## Glycine max C6T1F3 (F1F0-ATPase inhibitor protein)

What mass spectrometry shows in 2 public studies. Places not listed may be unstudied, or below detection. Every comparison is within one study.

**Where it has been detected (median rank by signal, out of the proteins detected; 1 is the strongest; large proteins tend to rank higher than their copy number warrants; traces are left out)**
  radicle  #1700 of 3100 (1 study)
  root  #3800 of 5500 (1 study)

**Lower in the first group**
  flooding (2 days) vs non-flooded, in wild type, in roots including hypocotyl of 4-day-old soybean seedlings, cultivar Enrei: 1.8-fold (n=3)